== XP_017261157.1 – succinyl-CoA ligase in Kryptolebias marmoratus ==

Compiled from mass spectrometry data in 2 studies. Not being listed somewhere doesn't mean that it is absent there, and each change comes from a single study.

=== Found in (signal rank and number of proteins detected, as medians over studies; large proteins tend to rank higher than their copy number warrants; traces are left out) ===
- liver — #270 of 800 (1 study)
- brain — #320 of 810 (1 study)
- forebrain — #460 of 1200 (1 study)